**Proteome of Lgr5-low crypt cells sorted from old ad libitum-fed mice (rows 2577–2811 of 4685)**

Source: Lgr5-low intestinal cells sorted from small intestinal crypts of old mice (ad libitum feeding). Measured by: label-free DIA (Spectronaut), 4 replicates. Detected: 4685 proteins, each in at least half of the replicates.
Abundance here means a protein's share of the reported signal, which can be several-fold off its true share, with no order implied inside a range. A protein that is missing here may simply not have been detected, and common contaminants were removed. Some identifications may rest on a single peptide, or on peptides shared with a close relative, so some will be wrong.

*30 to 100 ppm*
A1cf [Q5YD48]
Acad10 [Q8K370]
Acbd3 [Q8BMP6]
Adissp [Q9D1K7]
Agk [Q9ESW4]
Agmo [Q8BS35]
Ano6 [Q6P9J9]
Apoa4 [P06728]
Apob [E9Q414]
Arhgef16 [Q3U5C8]
Arih1 [Q9Z1K5]
Arl2 [Q9D0J4]
Arpc1a [Q9R0Q6]
Atp1b3 [P97370]
Baz2a [Q91YE5]
Bckdha [P50136]
Bola1 [Q9D8S9]
Bpnt2 [Q80V26]
Brox [Q8K2Q7]
Camsap3 [Q80VC9]
Ccdc25 [Q78PG9]
Ccs [Q9WU84]
Cd2bp2 [Q9CWK3]
Cdc123 [Q8CII2]
Cdk11b [P24788]
Cert1 [Q9EQG9]
Ces1 [Q8VCC2]
Chmp2b [Q8BJF9]
Ciao2a [Q9DCL2]
Ciapin1 [Q8WTY4]
Cirbp [P60824]
Cldn2 [O88552]
Coa7 [Q921H9]
Cog7 [Q3UM29]
Commd6 [Q3V4B5]
Cops7a [Q9CZ04]
Coq5 [Q9CXI0]
Cox15 [Q8BJ03]
Cpd [O89001]
Cpsf2 [O35218]
Cst3 [P21460]
Cstb [Q62426]
Ctps2 [P70303]
Ctss [O70370]
Cul2 [Q9D4H8]
Cul3 [Q9JLV5]
Cul5 [Q9D5V5]
Cwc15 [Q9JHS9]
Dcaf7 [P61963]
Defa23 [Q5G866]
Dnttip2 [Q8R2M2]
Dpf2 [Q61103]
Dtd1 [Q9DD18]
Eef1e1 [Q9D1M4]
Eif2b1 [Q99LC8]
Eif2b4 [Q61749]
Eif4e2 [Q8BMB3]
Elac2 [Q80Y81]
Elapor1 [A2AFS3]
Eloa [Q8CB77]
Elp1 [Q7TT37]
Emc10 [Q3TAS6]
Emc7 [Q9EP72]
Eny2 [Q9JIX0]
Ethe1 [Q9DCM0]
Exoc2 [Q9D4H1]
Exosc10 [P56960]
Exosc2 [Q8VBV3]
Exosc9 [Q9JHI7]
Faah [O08914]
Fads1 [Q920L1]
Fahd2a [Q3TC72]
Fam114a2 [Q8VE88]
Fmr1 [P35922]
Fnta [Q61239]
Fxyd3 [Q61835]
Gapvd1 [Q6PAR5]
Gba1 [P17439]
Grk2 [Q99MK8]
Gsk3a [Q2NL51]
Gsn [P13020]
Gtf2b [P62915]
Hars2 [Q99KK9]
Hdhd5 [Q91WM2]
Hectd3 [Q3U487]
Hgs [Q99LI8]
Hibch [Q8QZS1]
Hmbs [P22907]
Hmox2 [O70252]
Hook1 [Q8BIL5]
Hsd11b2 [P51661]
Klf3 [Q60980]
Klf5 [Q9Z0Z7]
Kpna6 [O35345]
L2hgdh [Q91YP0]
Ldlr [P35951]
Lrp1 [Q91ZX7]
Lsm7 [Q9CQQ8]
Lxn [P70202]
Lyn [P25911]
Lzic [Q8K3C3]
Man1a1 [P45700]
Mapre2 [Q8R001]
Marcksl1 [P28667]
Mcat [Q8R3F5]
Mfsd10 [Q9D2V8]
Mia2 [Q91ZV0]
Micu1 [Q8VCX5]
Mocs1 [Q5RKZ7]
Mrpl1 [Q99N96]
Mrpl30 [Q9D7N6]
Mrpl55 [Q9CZ83]
Mrps18b [Q99N84]
Mrtfb [P59759]
Msi2 [Q920Q6]
Mtch1 [Q791T5]
Myef2 [Q8C854]
Naa40 [Q8VE10]
Nae1 [Q8VBW6]
Napg [Q9CWZ7]
Ncaph [Q8C156]
Ncoa5 [Q91W39]
Ndrg2 [Q9QYG0]
Ndrg3 [Q9QYF9]
Nelfb [Q8C4Y3]
Neurl4 [Q5NCX5]
Nfkb1 [P25799]
Nfyb [P63139]
Nit1 [Q8VDK1]
Nle1 [Q8VEJ4]
Nop9 [Q8BMC4]
Nqo2 [Q9JI75]
Nudt14 [Q9D142]
Nudt16 [Q6P3D0]
Numbl [O08919]
Nup35 [Q8R4R6]
Nup88 [Q8CEC0]
Pak4 [Q8BTW9]
Pam16 [Q9CQV1]
Paox [Q8C0L6]
Parn [Q8VDG3]
Parp9 [Q8CAS9]
Pbld2 [Q9CXN7]
Pcmt1 [P23506]
Pdhx [Q8BKZ9]
Piezo2 [Q8CD54]
Pipox [Q9D826]
Pkp1 [P97350]
Pla2g4a [P47713]
Plscr1 [Q9JJ00]
Pofut1 [Q91ZW2]
Pola1 [P33609]
Polr1c [P52432]
Polr1f [Q78WZ7]
Ppie [Q9QZH3]
Ppme1 [Q8BVQ5]
Ppp1r8 [Q8R3G1]
Prim2 [P33610]
Prkaa1 [Q5EG47]
Prpf38a [Q4FK66]
Prpf38b [Q80SY5]
Psph [Q99LS3]
Ptcd2 [Q8R3K3]
Pter [Q60866]
Ptp4a2 [O70274]
Ptpn11 [P35235]
Ptprz1 [B9EKR1]
Pum1 [Q80U78]
Ralb [Q9JIW9]
Rbm12 [Q8R4X3]
Rbx1 [P62878]
Rdh13 [Q8CEE7]
Rfc1 [P35601]
Rhot2 [Q8JZN7]
Rnaseh2b [Q80ZV0]
Rpa2 [Q62193]
Rpf2 [Q9JJ80]
Rusf1 [Q91W34]
Rwdd1 [Q9CQK7]
S100a6 [P14069]
Sap30bp [Q02614]
Scgn [Q91WD9]
Scly [Q9JLI6]
Sdr39u1 [Q5M8N4]
Sh3glb1 [Q9JK48]
Shoc2 [O88520]
Skt [A2AQ25]
Slc25a25 [A2ASZ8]
Slc35a3 [Q8R1T4]
Slc4a4 [O88343]
Slc5a1 [Q8C3K6]
Slk [O54988]
Snap23 [O09044]
Snap29 [Q9ERB0]
Snf8 [Q9CZ28]
Snx7 [Q9CY18]
Sptlc2 [P97363]
Srp9 [P49962]
Srsf9 [Q9D0B0]
Stam [P70297]
Steap3 [Q8CI59]
Stk38 [Q91VJ4]
Stk39 [Q9Z1W9]
Strn [O55106]
Stub1 [Q9WUD1]
Stx17 [Q9D0I4]
Stxbp2 [Q64324]
Stxbp3 [Q60770]
Swap70 [Q6A028]
Sympk [Q80X82]
Tapbpl [Q8VD31]
Terf2ip [Q91VL8]
Tfip11 [Q9ERA6]
Thnsl2 [Q80W22]
Timm23 [Q9WTQ8]
Tiprl [Q8BH58]
Tpk1 [Q9R0M5]
Trabd [Q99JY4]
Tradd [Q3U0V2]
Tram1 [Q91V04]
Trmt5 [Q9D0C4]
Tspan14 [Q8QZY6]
Tubg1 [P83887]
Uba6 [Q8C7R4]
Ubac2 [Q8R1K1]
Ublcp1 [Q8BGR9]
Ubr5 [Q80TP3]
Ubxn4 [Q8VCH8]
Vamp3 [P63024]
Vps45 [P97390]
Vps52 [Q8C754]
Xpo5 [Q924C1]
Xpo7 [Q9EPK7]
Xylb [Q3TNA1]
Yes1 [Q04736]